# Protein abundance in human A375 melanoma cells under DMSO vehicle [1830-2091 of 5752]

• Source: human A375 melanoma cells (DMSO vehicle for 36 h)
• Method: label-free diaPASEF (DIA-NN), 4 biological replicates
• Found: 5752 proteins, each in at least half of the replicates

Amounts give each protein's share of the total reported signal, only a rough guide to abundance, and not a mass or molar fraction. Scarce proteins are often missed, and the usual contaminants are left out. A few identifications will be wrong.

rank	symbol	accession	protein	amount (ppm)
1830	LRRFIP2	Q9Y608	Leucine-rich repeat flightless-interacting protein 2	99
1831	NOL11	Q9H8H0	Nucleolar protein 11	99
1832	DDX54	Q8TDD1	ATP-dependent RNA helicase DDX54	99
1833	QSOX2	Q6ZRP7	Sulfhydryl oxidase 2	99
1834	SQSTM1	Q13501	Sequestosome-1	98
1835	FARP1	Q9Y4F1	FERM, ARHGEF and pleckstrin domain-containing protein 1	98
1836	CBX5	P45973	Chromobox protein homolog 5	98
1837	BRI3BP	Q8WY22	BRI3-binding protein	98
1838	RBM17	Q96I25	Splicing factor 45	98
1839	AASDHPPT	Q9NRN7	L-aminoadipate-semialdehyde dehydrogenase-phosphopantetheinyl transferase	98
1840	SART3	A0A499FI31	Squamous cell carcinoma antigen recognized by T-cells 3	98
1841	MRPL54	Q6P161	Large ribosomal subunit protein mL54	98
1842	VAPB	O95292	Vesicle-associated membrane protein-associated protein B/C	98
1843	MAD1L1	Q9Y6D9	Mitotic spindle assembly checkpoint protein MAD1	98
1844	RBM26	Q5T8P6	RNA-binding protein 26	97
1845	NDUFB6	O95139	NADH dehydrogenase [ubiquinone] 1 beta subcomplex subunit 6	97
1846	TICAM2/TMED7	Q86XR7	TIR domain-containing adapter molecule 2	97
1847	FIS1	Q9Y3D6	Mitochondrial fission 1 protein	97
1848	SON	P18583	Protein SON	97
1849	TYMS	P04818	Thymidylate synthase	97
1850	BPNT2	Q9NX62	Golgi-resident adenosine 3',5'-bisphosphate 3'-phosphatase	97
1851	NUP54	Q7Z3B4	Nucleoporin p54	97
1852	ACACA	Q13085	Acetyl-CoA carboxylase 1	97
1853	IMPA1	P29218	Inositol monophosphatase 1	96
1854	RPS29	P62273	Small ribosomal subunit protein uS14	96
1855	NDUFS5	O43920	NADH dehydrogenase [ubiquinone] iron-sulfur protein 5	96
1856	NELFCD	Q8IXH7	Negative elongation factor C/D	96
1857	MRPS23	Q9Y3D9	Small ribosomal subunit protein mS23	96
1858	MRPL53	Q96EL3	Large ribosomal subunit protein mL53	96
1859	APPL2	Q8NEU8	DCC-interacting protein 13-beta	96
1860	IFT25	Q9Y547	Intraflagellar transport protein 25 homolog	96
1861	GHITM	Q9H3K2	Growth hormone-inducible transmembrane protein	96
1862	RBM22	Q9NW64	Pre-mRNA-splicing factor RBM22	96
1863	PURA	Q00577	Transcriptional activator protein Pur-alpha	96
1864	FIBP	O43427	Acidic fibroblast growth factor intracellular-binding protein	95
1865	MAD2L1	Q13257	Mitotic spindle assembly checkpoint protein MAD2A	95
1866	CRNKL1	Q9BZJ0	Crooked neck-like protein 1	95
1867	ATG9A	Q7Z3C6	Autophagy-related protein 9A	95
1868	SLC38A1	Q9H2H9	Sodium-coupled neutral amino acid symporter 1	95
1869	CHAMP1	Q96JM3	Chromosome alignment-maintaining phosphoprotein 1	95
1870	UBXN6	Q9BZV1	UBX domain-containing protein 6	95
1871	HSPA14	Q0VDF9	Heat shock 70 kDa protein 14	95
1872	WDR5	P61964	WD repeat-containing protein 5	95
1873	ZMPSTE24	O75844	CAAX prenyl protease 1 homolog	95
1874	CDK11B	P21127	Cyclin-dependent kinase 11B	95
1875	ELAC2	Q9BQ52	Zinc phosphodiesterase ELAC protein 2	95
1876	GRB2	P62993	Growth factor receptor-bound protein 2	95
1877	PTPN11	Q06124	Tyrosine-protein phosphatase non-receptor type 11	95
1878	DNAAF5	Q86Y56	Dynein axonemal assembly factor 5	95
1879	DPYSL3	Q14195	Dihydropyrimidinase-related protein 3	95
1880	EIF2D	P41214	Eukaryotic translation initiation factor 2D	95
1881	SLC25A22	Q9H936	Mitochondrial glutamate carrier 1	95
1882	SMIM20	Q8N5G0	Small integral membrane protein 20	95
1883	UQCRH	P07919	Cytochrome b-c1 complex subunit 6, mitochondrial	95
1884	OXCT1	P55809	Succinyl-CoA:3-ketoacid coenzyme A transferase 1, mitochondrial	94
1885	SFXN3	Q9BWM7	Sideroflexin-3	94
1886	YRDC	Q86U90	Threonylcarbamoyl-AMP synthase	94
1887	ZC3HAV1	Q7Z2W4	Zinc finger CCCH-type antiviral protein 1	94
1888	RTF1	Q92541	RNA polymerase-associated protein RTF1 homolog	94
1889	PPP1R8	Q12972	Nuclear inhibitor of protein phosphatase 1	94
1890	LSM8	O95777	U6 snRNA-associated Sm-like protein LSm8	94
1891	CUL1	Q13616	Cullin-1	94
1892	ACBD3	Q9H3P7	Golgi resident protein GCP60	94
1893	OGA	O60502	Protein O-GlcNAcase	94
1894	EXOSC8	Q96B26	Exosome complex component RRP43	93
1895	SEC23A	Q15436	Protein transport protein Sec23A	93
1896	RSU1	Q15404	Ras suppressor protein 1	93
1897	PIH1D1	Q9NWS0	PIH1 domain-containing protein 1	93
1898	PCID2	Q5JVF3	PCI domain-containing protein 2	93
1899	HIKESHI	Q53FT3	Protein Hikeshi	93
1900	AP1S1	P61966	AP-1 complex subunit sigma-1A	93
1901	ARL2	P36404	ADP-ribosylation factor-like protein 2	93
1902	SRC	P12931	Proto-oncogene tyrosine-protein kinase Src	93
1903	DNAJC11	Q9NVH1	DnaJ homolog subfamily C member 11	93
1904	IVD	P26440	Isovaleryl-CoA dehydrogenase, mitochondrial	93
1905	PUS1	Q9Y606	Pseudouridylate synthase 1 homolog	93
1906	PRRC2C	Q9Y520	Protein PRRC2C	93
1907	H1-4	P10412	Histone H1.4	93
1908	CFAP20	Q9Y6A4	Cilia- and flagella-associated protein 20	93
1909	ATP6V1C1	P21283	V-type proton ATPase subunit C 1	93
1910	SMARCD1	Q96GM5	SWI/SNF-related matrix-associated actin-dependent regulator of chromatin subfamily D member 1	93
1911	RPAP3	Q9H6T3	RNA polymerase II-associated protein 3	92
1912	FMNL3	Q8IVF7	Formin-like protein 3	92
1913	OSBPL10	Q9BXB5	Oxysterol-binding protein-related protein 10	92
1914	AHCYL1	O43865	S-adenosylhomocysteine hydrolase-like protein 1	92
1915	YES1	P07947	Tyrosine-protein kinase Yes	92
1916	POLDIP3	Q9BY77	Polymerase delta-interacting protein 3	92
1917	GYS1	P13807	Glycogen [starch] synthase, muscle	92
1918	MRPL58	Q14197	Large ribosomal subunit protein mL62	92
1919	CNOT1	A5YKK6	CCR4-NOT transcription complex subunit 1	92
1920	NHLRC2	Q8NBF2	NHL repeat-containing protein 2	92
1921	MCCC2	Q9HCC0	Methylcrotonoyl-CoA carboxylase beta chain, mitochondrial	92
1922	SNIP1	Q8TAD8	Smad nuclear-interacting protein 1	92
1923	COA3	Q9Y2R0	Cytochrome c oxidase assembly factor 3 homolog, mitochondrial	92
1924	CDC73	Q6P1J9	Parafibromin	92
1925	IMPDH1	P20839	Inosine-5'-monophosphate dehydrogenase 1	92
1926	RAE1	P78406	mRNA export factor RAE1	91
1927	FTO	Q9C0B1	Alpha-ketoglutarate-dependent dioxygenase FTO	91
1928	ZCCHC8	Q6NZY4	Zinc finger CCHC domain-containing protein 8	91
1929	SEC31A	O94979	Protein transport protein Sec31A	91
1930	HSPE1-MOB4	S4R3N1	10 kDa heat shock protein, mitochondrial	91
1931	NLN	Q9BYT8	Neurolysin, mitochondrial	91
1932	PRMT3	O60678	Protein arginine N-methyltransferase 3	91
1933	PREP	P48147	Prolyl endopeptidase	91
1934	TXNL4A	P83876	Thioredoxin-like protein 4A	91
1935	UBE2E2	Q96LR5	Ubiquitin-conjugating enzyme E2 E2	91
1936	PTGFRN	Q9P2B2	Prostaglandin F2 receptor negative regulator	91
1937	ADNP	Q9H2P0	Activity-dependent neuroprotector homeobox protein	91
1938	KIF14	Q15058	Kinesin-like protein KIF14	91
1939	SEPTIN8	Q92599	Septin-8	91
1940	MT-ATP8	P03928	ATP synthase F(0) complex subunit 8	91
1941	FAM50A	Q14320	Protein FAM50A	91
1942	NNT	Q13423	NAD(P) transhydrogenase, mitochondrial	91
1943	PSPH	P78330	Phosphoserine phosphatase	91
1944	CDK7	P50613	Cyclin-dependent kinase 7	90
1945	DDX23	Q9BUQ8	Probable ATP-dependent RNA helicase DDX23	90
1946	GNA11	P29992	Guanine nucleotide-binding protein subunit alpha-11	90
1947	CKB	P12277	Creatine kinase B-type	90
1948	FAM98A	Q8NCA5	Protein FAM98A	90
1949	ATP6V1G1	O75348	V-type proton ATPase subunit G 1	90
1950	CLPB	Q9H078	Mitochondrial disaggregase	90
1951	SLC7A1	P30825	High affinity cationic amino acid transporter 1	90
1952	BABAM2	Q9NXR7	BRISC and BRCA1-A complex member 2	90
1953	METAP1	P53582	Methionine aminopeptidase 1	90
1954	ARFIP2	P53365	Arfaptin-2	90
1955	MRPS35	P82673	Small ribosomal subunit protein mS35	90
1956	COX20	Q5RI15	Cytochrome c oxidase assembly protein COX20, mitochondrial	90
1957	THOC2	Q8NI27	THO complex subunit 2	90
1958	DRG2	P55039	Developmentally-regulated GTP-binding protein 2	89
1959	L1RE1	Q9UN81	LINE-1 retrotransposable element ORF1 protein	89
1960	SPRY4	Q9C004	Protein sprouty homolog 4	89
1961	PPP4C	P60510	Serine/threonine-protein phosphatase 4 catalytic subunit	89
1962	ASF1A	Q9Y294	Histone chaperone ASF1A	89
1963	RPRD2	Q5VT52	Regulation of nuclear pre-mRNA domain-containing protein 2	89
1964	FN3KRP	Q9HA64	Ketosamine-3-kinase	89
1965	MCMBP	Q9BTE3	Mini-chromosome maintenance complex-binding protein	89
1966	FLOT1	O75955	Flotillin-1	89
1967	PML	P29590	Protein PML	89
1968	CAMK2D	Q13557	Calcium/calmodulin-dependent protein kinase type II subunit delta	88
1969	SRP19	P09132	Signal recognition particle 19 kDa protein	88
1970	NDUFA6	P56556	NADH dehydrogenase [ubiquinone] 1 alpha subcomplex subunit 6	88
1971	ATP1B1	P05026	Sodium/potassium-transporting ATPase subunit beta-1	88
1972	MRGBP	Q9NV56	MRG/MORF4L-binding protein	88
1973	ACSL4	O60488	Long-chain-fatty-acid--CoA ligase 4	88
1974	NUP160	Q12769	Nuclear pore complex protein Nup160	88
1975	PITPNA	Q00169	Phosphatidylinositol transfer protein alpha isoform	88
1976	COPS5	Q92905	COP9 signalosome complex subunit 5	88
1977	RAB18	Q9NP72	Ras-related protein Rab-18	88
1978	GNL3L	Q9NVN8	Guanine nucleotide-binding protein-like 3-like protein	88
1979	SKIC2	Q15477	Superkiller complex protein 2	88
1980	PPP2R5E	Q16537	Serine/threonine-protein phosphatase 2A 56 kDa regulatory subunit epsilon isoform	88
1981	MAVS	Q7Z434	Mitochondrial antiviral-signaling protein	88
1982	MTX1	Q13505	Metaxin-1	88
1983	SMNDC1	O75940	Survival of motor neuron-related-splicing factor 30	88
1984	SYNRG	Q9UMZ2	Synergin gamma	88
1985	SLC29A1	Q99808	Equilibrative nucleoside transporter 1	88
1986	EXOSC7	Q15024	Exosome complex component RRP42	88
1987	WAPL	Q7Z5K2	Wings apart-like protein homolog	88
1988	TMT1B	Q6UX53	Thiol S-methyltransferase TMT1B	88
1989	KRAS	P01116	GTPase KRas	87
1990	LRRFIP1	Q32MZ4	Leucine-rich repeat flightless-interacting protein 1	87
1991	ACAD9	Q9H845	Complex I assembly factor ACAD9, mitochondrial	87
1992	NAA25	Q14CX7	N-alpha-acetyltransferase 25, NatB auxiliary subunit	87
1993	URB1	O60287	Nucleolar pre-ribosomal-associated protein 1	87
1994	DNAJB6	O75190	DnaJ homolog subfamily B member 6	87
1995	WDR44	Q5JSH3	WD repeat-containing protein 44	87
1996	NCSTN	A0A8V8TNV7	Nicastrin	87
1997	AKAP8	O43823	A-kinase anchor protein 8	87
1998	IKBKG	C9J2V2	NF-kappa-B essential modulator	87
1999	PEX19	P40855	Peroxisomal biogenesis factor 19	87
2000	YME1L1	Q96TA2	ATP-dependent zinc metalloprotease YME1L1	87
2001	GID8	Q9NWU2	Glucose-induced degradation protein 8 homolog	87
2002	SPAG9	O60271	C-Jun-amino-terminal kinase-interacting protein 4	87
2003	CDC123	O75794	Translation initiation factor eIF2 assembly protein	87
2004	AKAP9	Q99996	A-kinase anchor protein 9	87
2005	EMC3	Q9P0I2	ER membrane protein complex subunit 3	87
2006	SMAD2	Q15796	Mothers against decapentaplegic homolog 2	87
2007	RUNX3	Q13761	Runt-related transcription factor 3	87
2008	SDCBP	O00560	Syntenin-1	86
2009	TRMT6	Q9UJA5	tRNA (adenine(58)-N(1))-methyltransferase non-catalytic subunit TRM6	86
2010	SNTB2	Q13425	Beta-2-syntrophin	86
2011	HARS2	P49590	Histidine--tRNA ligase, mitochondrial	86
2012	PDS5B	Q9NTI5	Sister chromatid cohesion protein PDS5 homolog B	86
2013	PAPSS1	O43252	Bifunctional 3'-phosphoadenosine 5'-phosphosulfate synthase 1	86
2014	PSME3IP1	Q9GZU8	PSME3-interacting protein	86
2015	GLRX	P35754	Glutaredoxin-1	86
2016	NOL10	Q9BSC4	Nucleolar protein 10	86
2017	ATPAF1	Q5TC12	ATP synthase mitochondrial F1 complex assembly factor 1	86
2018	SNW1	Q13573	SNW domain-containing protein 1	86
2019	NLE1	Q9NVX2	Notchless protein homolog 1	86
2020	OPA1	O60313	Dynamin-like GTPase OPA1, mitochondrial	86
2021	ISG20	Q96AZ6	Interferon-stimulated gene 20 kDa protein	86
2022	GSR	P00390	Glutathione reductase, mitochondrial	85
2023	RRP9	O43818	U3 small nucleolar RNA-interacting protein 2	85
2024	G3BP2	Q9UN86	Ras GTPase-activating protein-binding protein 2	85
2025	PRIM2	P49643	DNA primase large subunit	85
2026	MBD3	O95983	Methyl-CpG-binding domain protein 3	85
2027	UGDH	O60701	UDP-glucose 6-dehydrogenase	85
2028	MAP1B	P46821	Microtubule-associated protein 1B	85
2029	OGT	O15294	UDP-N-acetylglucosamine--peptide N-acetylglucosaminyltransferase 110 kDa subunit	85
2030	ATP6V0D1	P61421	V-type proton ATPase subunit d 1	85
2031	MRPL19	P49406	Large ribosomal subunit protein bL19m	85
2032	ARFIP1	P53367	Arfaptin-1	85
2033	HSF1	Q00613	Heat shock factor protein 1	85
2034	UBR4	Q5T4S7	E3 ubiquitin-protein ligase UBR4	85
2035	HIBADH	P31937	3-hydroxyisobutyrate dehydrogenase, mitochondrial	85
2036	CHAF1B	Q13112	Chromatin assembly factor 1 subunit B	85
2037	SDE2	Q6IQ49	Splicing regulator SDE2	84
2038	MIX23	Q4VC31	Protein MIX23	84
2039	RUFY1	Q96T51	RUN and FYVE domain-containing protein 1	84
2040	EIF2B4	Q9UI10	Translation initiation factor eIF2B subunit delta	84
2041	DSG2	Q14126	Desmoglein-2	84
2042	POM121C	A8CG34	Nuclear envelope pore membrane protein POM 121C	84
2043	SNX3	O60493	Sorting nexin-3	84
2044	IFT74	Q96LB3	Intraflagellar transport protein 74 homolog	84
2045	SLK	Q9H2G2	STE20-like serine/threonine-protein kinase	84
2046	SEPHS1	P49903	Selenide, water dikinase 1	84
2047	NELFA	Q9H3P2	Negative elongation factor A	84
2048	CAPG	P40121	Macrophage-capping protein	84
2049	MED23	Q9ULK4	Mediator of RNA polymerase II transcription subunit 23	84
2050	USO1	O60763	General vesicular transport factor p115	84
2051	POLR3C	Q9BUI4	DNA-directed RNA polymerase III subunit RPC3	84
2052	SDAD1	Q9NVU7	Protein SDA1 homolog	84
2053	UBA3	Q8TBC4	NEDD8-activating enzyme E1 catalytic subunit	84
2054	ACTA1	A0A804HKV3	Actin alpha 1, skeletal muscle	84
2055	TIMM10	P62072	Mitochondrial import inner membrane translocase subunit Tim10	84
2056	PRP4K	Q13523	Serine/threonine-protein kinase PRP4 homolog	84
2057	RAB35	Q15286	Ras-related protein Rab-35	83
2058	LGALS3	P17931	Galectin-3	83
2059	CTSB	P07858	Cathepsin B	83
2060	UBQLN1	Q9UMX0	Ubiquilin-1	83
2061	USP22	Q9UPT9	Ubiquitin carboxyl-terminal hydrolase 22	83
2062	TMED5	Q9Y3A6	Transmembrane emp24 domain-containing protein 5	83
2063	RNF2	Q99496	E3 ubiquitin-protein ligase RING2	83
2064	CPSF1	Q10570	Cleavage and polyadenylation specificity factor subunit 1	83
2065	GTF3C1	Q12789	General transcription factor 3C polypeptide 1	83
2066	ADD3	Q9UEY8	Gamma-adducin	83
2067	RRP15	Q9Y3B9	RRP15-like protein	83
2068	GOLPH3	Q9H4A6	Golgi phosphoprotein 3	83
2069	EPDR1	Q9UM22	Mammalian ependymin-related protein 1	83
2070	PPAN	Q9NQ55	Suppressor of SWI4 1 homolog	83
2071	MRM3	Q9HC36	rRNA methyltransferase 3, mitochondrial	83
2072	B3GAT3	O94766	Galactosylgalactosylxylosylprotein 3-beta-glucuronosyltransferase 3	83
2073	TP53BP1	Q12888	TP53-binding protein 1	83
2074	EIF2B5	Q13144	Translation initiation factor eIF2B subunit epsilon	83
2075	EDF1	O60869	Endothelial differentiation-related factor 1	83
2076	TIGAR	Q9NQ88	Fructose-2,6-bisphosphatase TIGAR	83
2077	NUDCD1	Q96RS6	NudC domain-containing protein 1	83
2078	SENP3	Q9H4L4	Sentrin-specific protease 3	82
2079	PMVK	Q15126	Phosphomevalonate kinase	82
2080	C5orf24	Q7Z6I8	UPF0461 protein C5orf24	82
2081	PLPBP	O94903	Pyridoxal phosphate homeostasis protein	82
2082	ITPRID2	P28290	Protein ITPRID2	82
2083	PEPD	P12955	Xaa-Pro dipeptidase	82
2084	UHRF1	Q96T88	E3 ubiquitin-protein ligase UHRF1	82
2085	RFC3	P40938	Replication factor C subunit 3	82
2086	APOO	Q9BUR5	MICOS complex subunit MIC26	82
2087	RMDN1	Q96DB5	Regulator of microtubule dynamics protein 1	82
2088	THYN1	Q9P016	Thymocyte nuclear protein 1	82
2089	CC2D1A	Q6P1N0	Coiled-coil and C2 domain-containing protein 1A	82
2090	OSBP	P22059	Oxysterol-binding protein 1	82
2091	TIMM8A	O60220	Mitochondrial import inner membrane translocase subunit Tim8 A	82